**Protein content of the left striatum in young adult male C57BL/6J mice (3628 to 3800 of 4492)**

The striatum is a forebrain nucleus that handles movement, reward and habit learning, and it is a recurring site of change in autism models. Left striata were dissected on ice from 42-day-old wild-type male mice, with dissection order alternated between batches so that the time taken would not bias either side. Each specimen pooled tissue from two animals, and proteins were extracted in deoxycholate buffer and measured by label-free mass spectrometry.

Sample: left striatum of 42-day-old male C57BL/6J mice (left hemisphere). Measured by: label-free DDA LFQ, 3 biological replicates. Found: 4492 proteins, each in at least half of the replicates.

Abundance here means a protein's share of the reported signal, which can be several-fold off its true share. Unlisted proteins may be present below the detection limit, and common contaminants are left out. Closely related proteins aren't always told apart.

| rank | gene | abundance (ppm) | seen in |
| --- | --- | --- | --- |
| 3628 | Pi4k2a | 7.6 | 3/3 |
| 3629 | Trip12 | 7.6 | 3/3 |
| 3630 | Dgkg | 7.6 | 3/3 |
| 3631 | Stmn3 | 7.6 | 3/3 |
| 3632 | Pde12 | 7.6 | 3/3 |
| 3633 | Acad8 | 7.6 | 3/3 |
| 3634 | Vps37b | 7.6 | 2/3 |
| 3635 | Herc4 | 7.5 | 3/3 |
| 3636 | Rell2 | 7.5 | 3/3 |
| 3637 | Syt5 | 7.5 | 3/3 |
| 3638 | Syt11 | 7.5 | 3/3 |
| 3639 | Vldlr | 7.5 | 3/3 |
| 3640 | Arpc1b | 7.5 | 3/3 |
| 3641 | Mob1a/Mob1b | 7.5 | 3/3 |
| 3642 | Ica1 | 7.5 | 3/3 |
| 3643 | Ccdc93 | 7.5 | 3/3 |
| 3644 | C2cd5 | 7.5 | 3/3 |
| 3645 | Flii | 7.4 | 3/3 |
| 3646 | Noct | 7.4 | 3/3 |
| 3647 | Elac2 | 7.4 | 3/3 |
| 3648 | Fhip1b | 7.4 | 3/3 |
| 3649 | Slc5a7 | 7.4 | 3/3 |
| 3650 | Upf2 | 7.4 | 3/3 |
| 3651 | Arf2 | 7.4 | 3/3 |
| 3652 | S1pr1 | 7.4 | 3/3 |
| 3653 | Nacad | 7.4 | 3/3 |
| 3654 | Uros | 7.3 | 3/3 |
| 3655 | Prpf6 | 7.3 | 3/3 |
| 3656 | Osbpl11 | 7.3 | 3/3 |
| 3657 | Uck1 | 7.3 | 3/3 |
| 3658 | Ptprr | 7.3 | 3/3 |
| 3659 | Dctn5 | 7.3 | 3/3 |
| 3660 | Smarca2 | 7.3 | 3/3 |
| 3661 | Nudcd1 | 7.3 | 2/3 |
| 3662 | Aldh3b1 | 7.3 | 3/3 |
| 3663 | Tm9sf3 | 7.3 | 3/3 |
| 3664 | Ctnnbl1 | 7.3 | 3/3 |
| 3665 | Palmd | 7.3 | 2/3 |
| 3666 | Rbx1 | 7.2 | 2/3 |
| 3667 | Ksr1 | 7.2 | 3/3 |
| 3668 | Timm23 | 7.2 | 3/3 |
| 3669 | Emb | 7.2 | 3/3 |
| 3670 | Clip4 | 7.2 | 2/3 |
| 3671 | 1500009L16Rik | 7.2 | 3/3 |
| 3672 | Ogfod1 | 7.2 | 3/3 |
| 3673 | Aars2 | 7.2 | 3/3 |
| 3674 | Chrm1 | 7.2 | 2/3 |
| 3675 | Mrpl50 | 7.2 | 3/3 |
| 3676 | Ostf1 | 7.2 | 3/3 |
| 3677 | Rpl35 | 7.2 | 3/3 |
| 3678 | Nr3c1 | 7.2 | 3/3 |
| 3679 | Ephb6 | 7.2 | 3/3 |
| 3680 | Grk6 | 7.2 | 3/3 |
| 3681 | Nsdhl | 7.2 | 3/3 |
| 3682 | C1qa | 7.2 | 3/3 |
| 3683 | Stat3 | 7.2 | 3/3 |
| 3684 | Nell2 | 7.1 | 3/3 |
| 3685 | Slc35a4 | 7.1 | 3/3 |
| 3686 | Herc1 | 7.1 | 3/3 |
| 3687 | Agpat4 | 7.1 | 3/3 |
| 3688 | Fam241b | 7.1 | 3/3 |
| 3689 | Ppp2r5b | 7.1 | 3/3 |
| 3690 | Slc43a2 | 7.1 | 3/3 |
| 3691 | Tgm2 | 7.1 | 3/3 |
| 3692 | Ttc9b | 7.1 | 3/3 |
| 3693 | Spast | 7.1 | 3/3 |
| 3694 | Ube2f | 7.1 | 3/3 |
| 3695 | Slc4a8 | 7.1 | 3/3 |
| 3696 | Cdk14 | 7 | 3/3 |
| 3697 | Snrpf | 7 | 3/3 |
| 3698 | Klhl22 | 7 | 3/3 |
| 3699 | Tmem126a | 7 | 3/3 |
| 3700 | Cars2 | 7 | 3/3 |
| 3701 | Ppp1r3f | 7 | 3/3 |
| 3702 | Smc1a | 7 | 3/3 |
| 3703 | Plrg1 | 7 | 3/3 |
| 3704 | Acbd3 | 6.9 | 3/3 |
| 3705 | Atrn | 6.9 | 3/3 |
| 3706 | Prpf40a | 6.9 | 3/3 |
| 3707 | Serpina1b | 6.9 | 3/3 |
| 3708 | Mrps5 | 6.9 | 3/3 |
| 3709 | Fsd1l | 6.9 | 2/3 |
| 3710 | F3 | 6.9 | 3/3 |
| 3711 | Htra1 | 6.9 | 3/3 |
| 3712 | Bcam | 6.9 | 3/3 |
| 3713 | Adora2a | 6.9 | 3/3 |
| 3714 | Sympk | 6.9 | 3/3 |
| 3715 | Pten | 6.9 | 3/3 |
| 3716 | Mief1 | 6.9 | 3/3 |
| 3717 | Larp6 | 6.9 | 3/3 |
| 3718 | Celsr2 | 6.8 | 3/3 |
| 3719 | Hspbp1 | 6.8 | 3/3 |
| 3720 | Fam110b | 6.8 | 2/3 |
| 3721 | Nsmf | 6.8 | 3/3 |
| 3722 | Ube2a | 6.8 | 3/3 |
| 3723 | Tcf25 | 6.8 | 3/3 |
| 3724 | Prmt8 | 6.8 | 3/3 |
| 3725 | Lrch2 | 6.8 | 2/3 |
| 3726 | Stk11 | 6.8 | 3/3 |
| 3727 | Chmp3 | 6.8 | 3/3 |
| 3728 | Slc30a9 | 6.8 | 3/3 |
| 3729 | Slc18a3 | 6.8 | 3/3 |
| 3730 | Slc4a7 | 6.8 | 3/3 |
| 3731 | Prkab1 | 6.8 | 2/3 |
| 3732 | Nup98 | 6.7 | 3/3 |
| 3733 | Nxf1 | 6.7 | 3/3 |
| 3734 | Ttpal | 6.7 | 3/3 |
| 3735 | Trappc5 | 6.7 | 3/3 |
| 3736 | Magohb/Magoh | 6.7 | 3/3 |
| 3737 | Capn1 | 6.7 | 3/3 |
| 3738 | Slc39a12 | 6.7 | 3/3 |
| 3739 | Cdkn2aip | 6.7 | 3/3 |
| 3740 | Mrpl13 | 6.7 | 3/3 |
| 3741 | Entpd2 | 6.7 | 2/3 |
| 3742 | Phf5a | 6.7 | 3/3 |
| 3743 | Cpox | 6.6 | 3/3 |
| 3744 | Mipep | 6.6 | 3/3 |
| 3745 | Pym1 | 6.6 | 3/3 |
| 3746 | Crabp1 | 6.6 | 3/3 |
| 3747 | Ppp1r12b | 6.6 | 3/3 |
| 3748 | Znf365 | 6.6 | 3/3 |
| 3749 | Mrps16 | 6.6 | 3/3 |
| 3750 | Plcxd3 | 6.6 | 3/3 |
| 3751 | Rbfox3 | 6.6 | 3/3 |
| 3752 | Stim2 | 6.6 | 3/3 |
| 3753 | Ankrd13d | 6.6 | 3/3 |
| 3754 | Irf2bpl | 6.5 | 3/3 |
| 3755 | Bmpr2 | 6.5 | 3/3 |
| 3756 | C1qtnf4 | 6.5 | 3/3 |
| 3757 | Mrps34 | 6.5 | 3/3 |
| 3758 | Eny2 | 6.5 | 3/3 |
| 3759 | Tmem35a | 6.5 | 3/3 |
| 3760 | Pals1 | 6.5 | 3/3 |
| 3761 | Lgals1 | 6.5 | 3/3 |
| 3762 | Rilpl1 | 6.5 | 3/3 |
| 3763 | Pla2g15 | 6.5 | 3/3 |
| 3764 | Uqcc2 | 6.5 | 3/3 |
| 3765 | Slc1a1 | 6.5 | 2/3 |
| 3766 | Ptp4a2 | 6.5 | 3/3 |
| 3767 | Mcfd2 | 6.5 | 3/3 |
| 3768 | Ppp1r16a | 6.5 | 3/3 |
| 3769 | Ncoa7 | 6.5 | 3/3 |
| 3770 | Golph3 | 6.4 | 3/3 |
| 3771 | Lysmd1 | 6.4 | 3/3 |
| 3772 | Pbdc1 | 6.4 | 3/3 |
| 3773 | Tbc1d13 | 6.4 | 3/3 |
| 3774 | Mmaa | 6.4 | 3/3 |
| 3775 | Nucks1 | 6.4 | 2/3 |
| 3776 | Arc | 6.4 | 3/3 |
| 3777 | Commd4 | 6.4 | 3/3 |
| 3778 | Timmdc1 | 6.4 | 3/3 |
| 3779 | Adcy2 | 6.4 | 3/3 |
| 3780 | Mindy2 | 6.4 | 3/3 |
| 3781 | Atp13a1 | 6.4 | 3/3 |
| 3782 | Aida | 6.3 | 3/3 |
| 3783 | Dhx29 | 6.3 | 3/3 |
| 3784 | Adi1 | 6.3 | 3/3 |
| 3785 | Mpdz | 6.3 | 3/3 |
| 3786 | Trappc1 | 6.3 | 3/3 |
| 3787 | Vps36 | 6.3 | 3/3 |
| 3788 | Poldip3 | 6.3 | 3/3 |
| 3789 | Mcrip1 | 6.3 | 3/3 |
| 3790 | Ctsz | 6.3 | 3/3 |
| 3791 | Pcdhga3 | 6.3 | 2/3 |
| 3792 | Supt5h | 6.2 | 3/3 |
| 3793 | Sdhaf2 | 6.2 | 3/3 |
| 3794 | Mrps30 | 6.2 | 3/3 |
| 3795 | Mrpl39 | 6.2 | 3/3 |
| 3796 | Exoc6 | 6.2 | 3/3 |
| 3797 | Adcy3 | 6.2 | 3/3 |
| 3798 | Tapt1 | 6.2 | 3/3 |
| 3799 | Pars2 | 6.2 | 3/3 |
| 3800 | Prps2 | 6.2 | 3/3 |